**UQCRB (Cytochrome b-c1 complex subunit 7), Gallus gallus [A0A3Q2UJ64]**

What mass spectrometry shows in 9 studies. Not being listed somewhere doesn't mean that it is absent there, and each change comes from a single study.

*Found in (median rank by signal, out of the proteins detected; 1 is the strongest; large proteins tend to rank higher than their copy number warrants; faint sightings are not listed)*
brain  no. 490 of 6300 (1 study)
breast muscle  no. 260 of 1300 (1 study)
liver  no. 640 of 3300 (2 studies, 490 to 800)
midbrain  no. 950 of 5800 (1 study)
chondrogenic micromass culture  no. 1000 of 5900 (1 study)
DT40 cells  no. 1100 of 4100 (1 study)

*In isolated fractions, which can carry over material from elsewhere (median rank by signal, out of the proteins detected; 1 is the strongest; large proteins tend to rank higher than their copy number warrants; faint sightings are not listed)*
pectoralis major muscle, sarcoplasmic reticulum  no. 170 of 1700 (1 study)

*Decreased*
day 15 vs day 1 of chondrogenic culture, in chondrogenic micromass cultures from chicken embryonic limb bud chondroprogenitor cells: 9.4-fold (n=3)
day 6 vs day 1 of chondrogenic culture, in chondrogenic micromass cultures from chicken embryonic limb bud chondroprogenitor cells: 7.9-fold (n=3)

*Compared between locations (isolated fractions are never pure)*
migrasomes (trypsin) vs cell body, in Gallus gallus embryo cells: 2.8-fold higher (n=2)